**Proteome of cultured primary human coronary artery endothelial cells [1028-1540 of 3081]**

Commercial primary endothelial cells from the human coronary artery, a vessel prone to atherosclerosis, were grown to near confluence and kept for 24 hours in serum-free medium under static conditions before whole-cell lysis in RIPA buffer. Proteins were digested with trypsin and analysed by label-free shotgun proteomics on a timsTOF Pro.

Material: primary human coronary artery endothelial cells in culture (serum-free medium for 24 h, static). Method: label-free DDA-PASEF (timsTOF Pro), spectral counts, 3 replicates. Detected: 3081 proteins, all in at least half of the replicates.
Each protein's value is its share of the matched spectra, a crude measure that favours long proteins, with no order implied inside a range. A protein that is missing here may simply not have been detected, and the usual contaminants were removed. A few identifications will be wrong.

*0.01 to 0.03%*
AAMDC (Mth938 domain-containing protein); ABHD10 (Palmitoyl-protein thioesterase ABHD10, mitochondrial); ABRACL (Costars family protein ABRACL); ACAA1 (3-ketoacyl-CoA thiolase, peroxisomal); ACAD9 (Complex I assembly factor ACAD9, mitochondrial); ACAT2 (Acetyl-CoA acetyltransferase, cytosolic); ACBD3 (Golgi resident protein GCP60); ACP2 (Lysosomal acid phosphatase); ACSL3 (Fatty acid CoA ligase Acsl3); ADA (Adenosine deaminase); ADPGK (ADP-dependent glucokinase); ADPRS (ADP-ribosylhydrolase ARH3); ADRM1 (Proteasomal ubiquitin receptor ADRM1); AGFG1 (Arf-GAP domain and FG repeat-containing protein 1); AGK (Acylglycerol kinase, mitochondrial); AIFM1 (Apoptosis-inducing factor 1, mitochondrial); ALAD (Delta-aminolevulinic acid dehydratase); ALDH1A3 (Retinaldehyde dehydrogenase 3); ALDH1B1 (Aldehyde dehydrogenase X, mitochondrial); ALDH9A1 (4-trimethylaminobutyraldehyde dehydrogenase); AP1G1 (AP-1 complex subunit gamma-1); AP3B1 (AP-3 complex subunit beta-1); AP3D1 (AP-3 complex subunit delta-1).
APEH (Acylamino-acid-releasing enzyme); ARF4 (ADP-ribosylation factor 4); ARF6 (ADP-ribosylation factor 6); ARHGAP1 (Rho GTPase-activating protein 1); ARHGAP17 (Rho GTPase-activating protein 17); ARHGAP18 (Rho GTPase-activating protein 18); ARHGEF1 (Rho guanine nucleotide exchange factor 1); ARHGEF7 (Rho guanine nucleotide exchange factor 7); ARL3 (ADP-ribosylation factor-like protein 3); ARL8A (ADP-ribosylation factor-like protein 8A); ARPC3 (Actin-related protein 2/3 complex subunit 3); ARPC4 (Actin-related protein 2/3 complex subunit 4); ARPC5 (Actin-related protein 2/3 complex subunit 5); ASAP1 (Arf-GAP with SH3 domain, ANK repeat and PH domain-containing protein 1); ATOX1 (Copper transport protein ATOX1); ATP5MG (ATP synthase F(0) complex subunit g, mitochondrial); ATP5PF (ATP synthase peripheral stalk subunit F6, mitochondrial); ATP6V0D1 (V-type proton ATPase subunit d 1); ATP6V1C1 (V-type proton ATPase subunit C 1); ATP6V1E1 (V-type proton ATPase subunit E 1); ATP6V1F (V-type proton ATPase subunit F); ATP6V1G1 (V-type proton ATPase subunit G 1); ATXN10 (Ataxin-10).
ATXN2L (Ataxin-2-like protein); BAX (Apoptosis regulator BAX); BCAT1 (Branched-chain-amino-acid aminotransferase, cytosolic); BCAT2 (Branched-chain-amino-acid aminotransferase, mitochondrial); BID (BH3-interacting domain death agonist); BMX (Cytoplasmic tyrosine-protein kinase BMX); BOLA2 (BolA-like protein 2); BPNT1 (3'(2'),5'-bisphosphate nucleotidase 1); BTF3 (Transcription factor BTF3); C11orf68 (UPF0696 protein C11orf68); CAB39 (Calcium-binding protein 39); CAMK2D (Calcium/calmodulin-dependent protein kinase type II subunit delta); CAPG (Macrophage-capping protein); CARM1 (Histone-arginine methyltransferase CARM1); CARS1 (Cysteine--tRNA ligase, cytoplasmic); CASP3 (Caspase-3); CAVIN3 (Caveolae-associated protein 3); CBX3 (Chromobox protein homolog 3); CCAR1 (Cell division cycle and apoptosis regulator protein 1); CCAR2 (Cell cycle and apoptosis regulator protein 2); CCDC25 (Coiled-coil domain-containing protein 25); CCDC50 (Coiled-coil domain-containing protein 50); CCDC6 (Coiled-coil domain-containing protein 6).
CD276 (CD276 antigen); CD9 (CD9 antigen); CDC42 (Cell division control protein 42 homolog); CDH13 (Cadherin-13); CDV3 (Protein CDV3 homolog); CELF1 (CUGBP Elav-like family member 1); CFL2 (Cofilin-2); CHCHD3 (MICOS complex subunit MIC19); CHMP4B (Charged multivesicular body protein 4b); CHORDC1 (Cysteine and histidine-rich domain-containing protein 1); CIRBP (Cold-inducible RNA-binding protein); CLEC14A (C-type lectin domain family 14 member A); CLINT1 (Clathrin interactor 1); CLIP1 (CAP-Gly domain-containing linker protein 1); CLPX (ATP-dependent clpX-like chaperone, mitochondrial); CNPY3 (Protein canopy homolog 3); CNPY4 (Protein canopy homolog 4); COL4A1 (Collagen alpha-1(IV) chain); COL4A2 (Collagen alpha-2(IV) chain); COLGALT1 (Procollagen galactosyltransferase 1); COPS3 (COP9 signalosome complex subunit 3); COPS5 (COP9 signalosome complex subunit 5); COPS7A (COP9 signalosome complex subunit 7a).
COPS8 (COP9 signalosome complex subunit 8); CORO1B (Coronin-1B); CORO7 (Coronin-7); COX5A (Cytochrome c oxidase subunit 5A, mitochondrial); COX5B (Cytochrome c oxidase subunit 5B, mitochondrial); COX6B1 (Cytochrome c oxidase subunit 6B1); CPOX (Oxygen-dependent coproporphyrinogen-III oxidase, mitochondrial); CPPED1 (Serine/threonine-protein phosphatase CPPED1); CPSF7 (Cleavage and polyadenylation specificity factor subunit 7); CRIP2 (Cysteine-rich protein 2); CRYL1 (Lambda-crystallin homolog); CSNK2B (Casein kinase II subunit beta); CSTB (Cystatin-B); CTSC (Dipeptidyl peptidase 1); CTSZ (Cathepsin Z); CUL2 (Cullin-2); CYCS (Cytochrome c); DAG1 (Dystroglycan 1); DAZAP1 (DAZ-associated protein 1); DCBLD2 (Discoidin, CUB and LCCL domain-containing protein 2); DCTN4 (Dynactin subunit 4); DCXR (L-xylulose reductase); DDX23 (Probable ATP-dependent RNA helicase DDX23).
DEK (Protein DEK); DFFA (DNA fragmentation factor subunit alpha); DIAPH1 (Protein diaphanous homolog 1); DNAJA2 (DnaJ homolog subfamily A member 2); DNAJB1 (DnaJ homolog subfamily B member 1); DPY30 (Protein dpy-30 homolog); DTYMK (Thymidylate kinase); DUSP3 (Dual specificity protein phosphatase 3); DYNLL1 (Dynein light chain 1, cytoplasmic); DYNLRB1 (Dynein light chain roadblock-type 1); ECH1 (Delta(3,5)-Delta(2,4)-dienoyl-CoA isomerase, mitochondrial); EDF1 (Endothelial differentiation-related factor 1); EEF1E1 (Eukaryotic translation elongation factor 1 epsilon-1); EFNB1 (Ephrin-B1); EIF1 (Eukaryotic translation initiation factor 1); EIF1AX (Eukaryotic translation initiation factor 1A, X-chromosomal); EIF2B2 (Translation initiation factor eIF2B subunit beta); EIF3J (Eukaryotic translation initiation factor 3 subunit J); EIF4H (Eukaryotic translation initiation factor 4H); EIF5 (Eukaryotic translation initiation factor 5); ELOB (Elongin-B); EMG1 (Ribosomal RNA small subunit methyltransferase NEP1); ENAH (Protein enabled homolog).
EPN2 (Epsin-2); EPS15L1 (Epidermal growth factor receptor substrate 15-like 1); ERGIC1 (Endoplasmic reticulum-Golgi intermediate compartment protein 1); ERLIN1 (Erlin-1); ETF1 (Eukaryotic peptide chain release factor subunit 1); ETFB (Electron transfer flavoprotein subunit beta); ETFDH (Electron transfer flavoprotein-ubiquinone oxidoreductase, mitochondrial); ETHE1 (Persulfide dioxygenase ETHE1, mitochondrial); F11R (Junctional adhesion molecule A); FAF2 (FAS-associated factor 2); FAHD1 (Oxaloacetate tautomerase FAHD1, mitochondrial); FAM107B (Protein FAM107B); FAM3C (Protein FAM3C); FAM50A (Protein FAM50A); FARSB (Phenylalanine--tRNA ligase beta subunit); FDPS (Farnesyl pyrophosphate synthase); FHL1 (Four and a half LIM domains protein 1); FIS1 (Mitochondrial fission 1 protein); FKBP11 (Peptidyl-prolyl cis-trans isomerase FKBP11); FKBP2 (Peptidyl-prolyl cis-trans isomerase FKBP2); FKBP5 (Peptidyl-prolyl cis-trans isomerase FKBP5); FTL (Ferritin light chain); FUBP3 (Far upstream element-binding protein 3).
FXR2 (RNA-binding protein FXR2); GAA (Lysosomal alpha-glucosidase); GALNT1 (Polypeptide N-acetylgalactosaminyltransferase 1); GALNT2 (Polypeptide N-acetylgalactosaminyltransferase 2); GBF1 (Golgi-specific brefeldin A-resistance guanine nucleotide exchange factor 1); GFM1 (Elongation factor G, mitochondrial); GFPT1 (Glutamine--fructose-6-phosphate aminotransferase [isomerizing] 1); GGH (Gamma-glutamyl hydrolase); GIMAP1 (GTPase IMAP family member 1); GIMAP4 (GTPase IMAP family member 4); GIT1 (ARF GTPase-activating protein GIT1); GLIPR2 (Golgi-associated plant pathogenesis-related protein 1); GMPPA (Mannose-1-phosphate guanylyltransferase regulatory subunit alpha); GMPPB (Mannose-1-phosphate guanylyltransferase catalytic subunit beta); GMPR2 (GMP reductase 2); GNA11 (Guanine nucleotide-binding protein subunit alpha-11); GNA13 (Guanine nucleotide-binding protein subunit alpha-13); GNAS (Guanine nucleotide-binding protein G(s) subunit alpha isoforms short); GORASP2 (Golgi reassembly-stacking protein 2); GPD2 (Glycerol-3-phosphate dehydrogenase, mitochondrial); GPX4 (Phospholipid hydroperoxide glutathione peroxidase GPX4); GRB2 (Growth factor receptor-bound protein 2); GRWD1 (Glutamate-rich WD repeat-containing protein 1).
GSTK1 (Glutathione S-transferase kappa 1); GTF2I (General transcription factor II-I); GUK1 (Guanylate kinase); GYG1 (Glycogenin-1); H1-10 (Histone H1.10); H2AX (Histone H2AX); H3C1 (Histone H3.1); HADH (Hydroxyacyl-coenzyme A dehydrogenase, mitochondrial); HAGH (Hydroxyacylglutathione hydrolase, mitochondrial); HAT1 (Histone acetyltransferase type B catalytic subunit); HDAC2 (Histone deacetylase 2); HDGFL2 (Hepatoma-derived growth factor-related protein 2); HEXA (Beta-hexosaminidase subunit alpha); HGS (Hepatocyte growth factor-regulated tyrosine kinase substrate); HIBADH (3-hydroxyisobutyrate dehydrogenase, mitochondrial); HIBCH (3-hydroxyisobutyryl-CoA hydrolase, mitochondrial); HIP1R (Huntingtin-interacting protein 1-related protein); HLA-A (HLA class I histocompatibility antigen, A alpha chain); HMGB3 (High mobility group protein B3); HMGCL (Hydroxymethylglutaryl-CoA lyase, mitochondrial); HNRNPH2 (Heterogeneous nuclear ribonucleoprotein H2); HS1BP3 (HCLS1-binding protein 3); HYAL2 (Hyaluronidase-2).
ICAM1 (Intercellular adhesion molecule 1); IDE (Insulin-degrading enzyme); IDH3B (Isocitrate dehydrogenase [NAD] subunit beta, mitochondrial); IDH3G (Isocitrate dehydrogenase [NAD] subunit gamma, mitochondrial); IGF2BP2 (Insulin-like growth factor 2 mRNA-binding protein 2); IGF2R (Cation-independent mannose-6-phosphate receptor); IGFBP7 (Insulin-like growth factor-binding protein 7); ILK (Scaffold protein ILK); IPO9 (Importin-9); IST1 (IST1 homolog); ITPR3 (Inositol 1,4,5-trisphosphate-gated calcium channel ITPR3); IVD (Isovaleryl-CoA dehydrogenase, mitochondrial); JPT1 (Jupiter microtubule associated homolog 1); KDR (Vascular endothelial growth factor receptor 2); KHDRBS1 (KH domain-containing, RNA-binding, signal transduction-associated protein 1); KPNA1 (Importin subunit alpha-5); KPNA2 (Importin subunit alpha-1); KPNA3 (Importin subunit alpha-4); KPNA4 (Importin subunit alpha-3); KRT19 (Keratin, type I cytoskeletal 19); LAMTOR3 (Ragulator complex protein LAMTOR3); LARP1 (La-related protein 1); LEMD2 (LEM domain-containing protein 2).
LGALS3 (Galectin-3); LPCAT2 (Lysophosphatidylcholine acyltransferase 2); LRRFIP2 (Leucine-rich repeat flightless-interacting protein 2); LSM12 (Protein LSM12); LSM2 (U6 snRNA-associated Sm-like protein LSm2); LSM4 (U6 snRNA-associated Sm-like protein LSm4); LSM8 (U6 snRNA-associated Sm-like protein LSm8); LUC7L (Putative RNA-binding protein Luc7-like 1); LUC7L2 (Putative RNA-binding protein Luc7-like 2); LUC7L3 (Luc7-like protein 3); LYPLA2 (Acyl-protein thioesterase 2); MAGOH (Protein mago nashi homolog); MAN2B1 (Lysosomal alpha-mannosidase); MAP1S (Microtubule-associated protein 1S); MAP2K2 (Dual specificity mitogen-activated protein kinase kinase 2); MAP4K4 (Mitogen-activated protein kinase kinase kinase kinase 4); MAPK1 (Mitogen-activated protein kinase 1); MCM2 (DNA replication licensing factor MCM2); MCM6 (DNA replication licensing factor MCM6); MCM7 (DNA replication licensing factor MCM7); MESD (LRP chaperone MESD); METAP2 (Methionine aminopeptidase 2); MGST3 (Glutathione S-transferase 3, mitochondrial).
MIF (Macrophage migration inhibitory factor); MIX23 (Protein MIX23); MLEC (Malectin); MMP2 (72 kDa type IV collagenase); MMS19 (MMS19 nucleotide excision repair protein homolog); MPST (3-mercaptopyruvate sulfurtransferase); MPZL1 (Myelin protein zero-like protein 1); MRPL12 (Large ribosomal subunit protein bL12m); MRPL15 (Large ribosomal subunit protein uL15m); MRPL3 (Large ribosomal subunit protein uL3m); MRPL44 (Large ribosomal subunit protein mL44); MRPL49 (Large ribosomal subunit protein mL49); MRPS22 (Small ribosomal subunit protein mS22); MRPS23 (Small ribosomal subunit protein mS23); MRPS31 (Small ribosomal subunit protein mS31); MRPS7 (Small ribosomal subunit protein uS7m); MRPS9 (Small ribosomal subunit protein uS9m); MTCH2 (Mitochondrial carrier homolog 2); MTPN (Myotrophin); MYBBP1A (Myb-binding protein 1A); MYDGF (Myeloid-derived growth factor); MYG1 (MYG1 exonuclease); NAA50 (N-alpha-acetyltransferase 50).
NACA (Nascent polypeptide-associated complex subunit alpha, muscle-specific form); NAE1 (NEDD8-activating enzyme E1 regulatory subunit); NDRG1 (Protein NDRG1); NDUFA12 (NADH dehydrogenase [ubiquinone] 1 alpha subcomplex subunit 12); NDUFA13 (NADH dehydrogenase [ubiquinone] 1 alpha subcomplex subunit 13); NDUFA6 (NADH dehydrogenase [ubiquinone] 1 alpha subcomplex subunit 6); NDUFA7 (NADH dehydrogenase [ubiquinone] 1 alpha subcomplex subunit 7); NDUFA8 (NADH dehydrogenase [ubiquinone] 1 alpha subcomplex subunit 8); NDUFAB1 (Acyl carrier protein, mitochondrial); NDUFB10 (NADH dehydrogenase [ubiquinone] 1 beta subcomplex subunit 10); NDUFB5 (NADH dehydrogenase [ubiquinone] 1 beta subcomplex subunit 5, mitochondrial); NDUFB9 (NADH dehydrogenase [ubiquinone] 1 beta subcomplex subunit 9); NDUFV2 (NADH dehydrogenase [ubiquinone] flavoprotein 2, mitochondrial); NHERF1 (Na(+)/H(+) exchange regulatory cofactor NHE-RF1); NIPSNAP1 (Protein NipSnap homolog 1); NIT2 (Omega-amidase NIT2); NMT1 (Glycylpeptide N-tetradecanoyltransferase 1); NNMT (Nicotinamide N-methyltransferase); NOP2 (28S rRNA (cytosine(4447)-C(5))-methyltransferase); NOS3 (Nitric oxide synthase 3); NOSIP (Nitric oxide synthase-interacting protein); NOVA2 (RNA-binding protein Nova-2); NPTN (Neuroplastin).
NRCAM (Neuronal cell adhesion molecule); NSDHL (Sterol-4-alpha-carboxylate 3-dehydrogenase, decarboxylating); NSUN2 (RNA cytosine C(5)-methyltransferase NSUN2); NTPCR (Cancer-related nucleoside-triphosphatase); NUDCD1 (NudC domain-containing protein 1); NUP205 (Nuclear pore complex protein Nup205); NUP43 (Nucleoporin Nup43); NUP98 (Nuclear pore complex protein Nup98-Nup96); OPTN (Optineurin); OSBP (Oxysterol-binding protein 1); P3H3 (Prolyl 3-hydroxylase 3); PACSIN2 (Protein kinase C and casein kinase substrate in neurons protein 2); PAFAH1B3 (Platelet-activating factor acetylhydrolase IB subunit alpha1); PALMD (Palmdelphin); PARVA (Alpha-parvin); PAWR (PRKC apoptosis WT1 regulator protein); PCNA (Proliferating cell nuclear antigen); PDCD4 (Programmed cell death protein 4); PDCD6 (Programmed cell death protein 6); PDP1 ([Pyruvate dehydrogenase [acetyl-transferring]]-phosphatase 1, mitochondrial); PEA15 (Astrocytic phosphoprotein PEA-15); PELP1 (Proline-, glutamic acid- and leucine-rich protein 1); PFDN2 (Prefoldin subunit 2).
PFKM (ATP-dependent 6-phosphofructokinase, muscle type); PGAM5 (Serine/threonine-protein phosphatase PGAM5, mitochondrial); PGM3 (Phosphoacetylglucosamine mutase); PHPT1 (14 kDa phosphohistidine phosphatase); PIGS (GPI-anchor transamidase component PIGS); PIN1 (Peptidyl-prolyl cis-trans isomerase NIMA-interacting 1); PLBD2 (Putative phospholipase B-like 2); PLCB3 (1-phosphatidylinositol 4,5-bisphosphate phosphodiesterase beta-3); PLRG1 (Pleiotropic regulator 1); PMPCB (Mitochondrial-processing peptidase subunit beta); PNN (Pinin); POFUT1 (GDP-fucose protein O-fucosyltransferase 1); POGLUT3 (Protein O-glucosyltransferase 3); POLDIP2 (Polymerase delta-interacting protein 2); POLR1C (DNA-directed RNA polymerases I and III subunit RPAC1); POLR2B (DNA-directed RNA polymerase II subunit RPB2); PPID (Peptidyl-prolyl cis-trans isomerase D); PPIL1 (Peptidyl-prolyl cis-trans isomerase-like 1); PPP1CB (Serine/threonine-protein phosphatase PP1-beta catalytic subunit); PPP1R12C (Protein phosphatase 1 regulatory subunit 12C); PPP1R14B (Protein phosphatase 1 regulatory subunit 14B); PPP1R8 (Nuclear inhibitor of protein phosphatase 1); PPP3CA (Protein phosphatase 3 catalytic subunit alpha).
PPP6C (Serine/threonine-protein phosphatase 6 catalytic subunit); PPT1 (Palmitoyl-protein thioesterase 1); PREP (Prolyl endopeptidase); PRKACA (cAMP-dependent protein kinase catalytic subunit alpha); PRKAR2B (cAMP-dependent protein kinase type II-beta regulatory subunit); PRKCA (Protein kinase C alpha type); PRPF31 (U4/U6 small nuclear ribonucleoprotein Prp31); PRPF6 (Pre-mRNA-processing factor 6); PRPS1 (Ribose-phosphate pyrophosphokinase 1); PRRC2C (Protein PRRC2C); PSMA4 (Proteasome subunit alpha type-4); PSMB7 (Proteasome subunit beta type-7); PSMD9 (26S proteasome non-ATPase regulatory subunit 9); PTGES2 (Prostaglandin E synthase 2); PTGES3 (Prostaglandin E synthase 3); PTK2 (Focal adhesion kinase 1); PTPA (Serine/threonine-protein phosphatase 2A activator); PTPN12 (Tyrosine-protein phosphatase non-receptor type 12); PTRH2 (Peptidyl-tRNA hydrolase 2, mitochondrial); PTRHD1 (Putative peptidyl-tRNA hydrolase PTRHD1); PWP1 (Periodic tryptophan protein 1 homolog); PYCR1 (Pyrroline-5-carboxylate reductase 1, mitochondrial); PYGL (Glycogen phosphorylase, liver form).
QKI (KH domain-containing RNA-binding protein QKI); RAB21 (Ras-related protein Rab-21); RAB35 (Ras-related protein Rab-35); RAC2 (Ras-related C3 botulinum toxin substrate 2); RALY (RNA-binding protein Raly); RANBP3 (Ran-binding protein 3); RAP1B (Ras-related protein Rap-1b); RAP1GDS1 (Rap1 GTPase-GDP dissociation stimulator 1); RBBP7 (Histone-binding protein RBBP7); RBM12 (RNA-binding protein 12); RBM25 (RNA-binding protein 25); RBM3 (RNA-binding protein 3); RCN2 (Reticulocalbin-2); REXO2 (Oligoribonuclease, mitochondrial); RPL10 (Large ribosomal subunit protein uL16); RPL11 (Large ribosomal subunit protein uL5); RPL12 (Large ribosomal subunit protein uL11); RPL14 (Large ribosomal subunit protein eL14); RPL19 (Large ribosomal subunit protein eL19); RPL21 (Large ribosomal subunit protein eL21); RPL23 (Large ribosomal subunit protein uL14); RPL28 (Large ribosomal subunit protein eL28); RPL32 (Large ribosomal subunit protein eL32).
RPLP1 (Large ribosomal subunit protein P1); RPRD1B (Regulation of nuclear pre-mRNA domain-containing protein 1B); RPS15 (Small ribosomal subunit protein uS19); RPS15A (Small ribosomal subunit protein uS8); RPS16 (Small ribosomal subunit protein uS9); RPS21 (Small ribosomal subunit protein eS21); RPS25 (Small ribosomal subunit protein eS25); RRM1 (Ribonucleoside-diphosphate reductase large subunit); RTCA (RNA 3'-terminal phosphate cyclase); SAMHD1 (Deoxynucleoside triphosphate triphosphohydrolase SAMHD1); SAR1B (Small COPII coat GTPase SAR1B); SBDS (Ribosome maturation protein SBDS); SCCPDH (Saccharopine dehydrogenase-like oxidoreductase); SCPEP1 (Retinoid-inducible serine carboxypeptidase); SDF2 (Stromal cell-derived factor 2); SDHB (Succinate dehydrogenase [ubiquinone] iron-sulfur subunit, mitochondrial); SEC22B (Vesicle-trafficking protein SEC22b); SEPHS1 (Selenide, water dikinase 1); SERPINB8 (Serpin B8); SF1 (Splicing factor 1); SFXN1 (Sideroflexin-1); SGSH (N-sulphoglucosamine sulphohydrolase); SH3BGRL3 (SH3 domain-binding glutamic acid-rich-like protein 3).
SH3KBP1 (SH3 domain-containing kinase-binding protein 1); SHANK3 (SH3 and multiple ankyrin repeat domains protein 3); SHMT1 (Serine hydroxymethyltransferase, cytosolic); SKIC8 (Superkiller complex protein 8); SLC12A2 (Solute carrier family 12 member 2); SLC25A11 (Mitochondrial 2-oxoglutarate/malate carrier protein); SLC25A13 (Electrogenic aspartate/glutamate antiporter SLC25A13, mitochondrial); SLC25A6 (ADP/ATP translocase 3); SLIRP (SRA stem-loop-interacting RNA-binding protein, mitochondrial); SMARCA5 (SWI/SNF-related matrix-associated actin-dependent regulator of chromatin subfamily A member 5); SMARCC2 (SWI/SNF complex subunit SMARCC2); SMC1A (Structural maintenance of chromosomes protein 1A); SNAP23 (Synaptosomal-associated protein 23); SNCG (Gamma-synuclein); SNRNP40 (U5 small nuclear ribonucleoprotein 40 kDa protein); SNRPD1 (Small nuclear ribonucleoprotein Sm D1); SNRPD3 (Small nuclear ribonucleoprotein Sm D3); SNU13 (NHP2-like protein 1); SNX1 (Sorting nexin-1); SNX3 (Sorting nexin-3); SOD2 (Superoxide dismutase [Mn], mitochondrial); SORBS3 (Vinexin); SPART (Spartin).
SPCS2 (Signal peptidase complex subunit 2); SPOCK1 (Testican-1); SPTLC2 (Serine palmitoyltransferase 2); SQSTM1 (Sequestosome-1); SRI (Sorcin); SRP14 (Signal recognition particle 14 kDa protein); SRP54 (Signal recognition particle subunit SRP54); SRPRA (Signal recognition particle receptor subunit alpha); SRPRB (Signal recognition particle receptor subunit beta); SRRM1 (Serine/arginine repetitive matrix protein 1); SRRM2 (Serine/arginine repetitive matrix protein 2); SRRT (Serrate RNA effector molecule homolog); SRSF4 (Serine/arginine-rich splicing factor 4); SRSF7 (Serine/arginine-rich splicing factor 7); SRSF9 (Serine/arginine-rich splicing factor 9); SSBP1 (Single-stranded DNA-binding protein, mitochondrial); ST13 (Hsc70-interacting protein); STAB1 (Stabilin-1); STT3A (Dolichyl-diphosphooligosaccharide--protein glycosyltransferase subunit STT3A); STX12 (Syntaxin-12); STX4 (Syntaxin-4); STX7 (Syntaxin-7); STXBP3 (Syntaxin-binding protein 3).
SUB1 (Activated RNA polymerase II transcriptional coactivator p15); SUCLG2 (Succinate--CoA ligase [GDP-forming] subunit beta, mitochondrial); SULT1E1 (Sulfotransferase 1E1); SUMO1 (Small ubiquitin-related modifier 1); SUN2 (SUN domain-containing protein 2); SUPT16H (FACT complex subunit SPT16); TAF15 (TATA-binding protein-associated factor 2N); TBL1XR1 (F-box-like/WD repeat-containing protein TBL1XR1); TCEA1 (Transcription elongation factor A protein 1); TCEAL3 (Transcription elongation factor A protein-like 3); TCERG1 (Transcription elongation regulator 1); TECR (Very-long-chain enoyl-CoA reductase); TFG (Protein TFG); TFPI (Tissue factor pathway inhibitor); TGFBR2 (TGF-beta receptor type-2); THOP1 (Thimet oligopeptidase); TIAL1 (Nucleolysin TIAR); TIGAR (Fructose-2,6-bisphosphatase TIGAR); TIMM9 (Mitochondrial import inner membrane translocase subunit Tim9); TIMP2 (Metalloproteinase inhibitor 2); TIPRL (TIP41-like protein); TMED2 (Transmembrane emp24 domain-containing protein 2); TMED7 (Transmembrane emp24 domain-containing protein 7).
TMSB10 (Thymosin beta-10); TMX3 (Protein disulfide-isomerase TMX3); TNKS1BP1 (182 kDa tankyrase-1-binding protein); TOP1 (DNA topoisomerase 1); TPT1 (Translationally-controlled tumor protein); TRA2B (Transformer-2 protein homolog beta); TRIM47 (E3 ubiquitin-protein ligase TRIM47); TRIP10 (Cdc42-interacting protein 4); TSNAX (Translin-associated protein X); TUBB3 (Tubulin beta-3 chain); TXLNA (Alpha-taxilin); TXNL1 (Thioredoxin-like protein 1); UAP1L1 (UDP-N-acetylhexosamine pyrophosphorylase-like protein 1); UBA6 (Ubiquitin-like modifier-activating enzyme 6); UBE2I (SUMO-conjugating enzyme UBC9); UBE2K (Ubiquitin-conjugating enzyme E2 K); UBE2Z (Ubiquitin-conjugating enzyme E2 Z); UBTF (Nucleolar transcription factor 1); UFL1 (E3 UFM1-protein ligase 1); UQCRFS1 (Cytochrome b-c1 complex subunit Rieske, mitochondrial); VAMP3 (Vesicle-associated membrane protein 3); VPS26A (Vacuolar protein sorting-associated protein 26A); VTA1 (Vacuolar protein sorting-associated protein VTA1 homolog).
WASHC2A (WASH complex subunit 2A); WASHC4 (WASH complex subunit 4); WDFY1 (WD repeat and FYVE domain-containing protein 1); WDR5 (WD repeat-containing protein 5); XPNPEP1 (Xaa-Pro aminopeptidase 1); YBX3 (Y-box-binding protein 3); ZC3H15 (Zinc finger CCCH domain-containing protein 15).